tubulin alpha-5 chain (NP_001292069.1), Gallus gallus

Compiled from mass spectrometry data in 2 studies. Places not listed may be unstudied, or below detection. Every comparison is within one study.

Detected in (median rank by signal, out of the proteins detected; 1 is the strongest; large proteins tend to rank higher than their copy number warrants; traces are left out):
* DF-1 cells (Gallus gallus with Infectious bursal disease virus) [no. 150 of 2900 (1 study)]
* DF-1 cells [no. 160 of 2800 (1 study)]
* upper beak epithelium [no. 670 of 1500 (1 study)]

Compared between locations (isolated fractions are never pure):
* egg tooth vs upper beak epithelium, in Gallus gallus: 3.6x lower (n=3)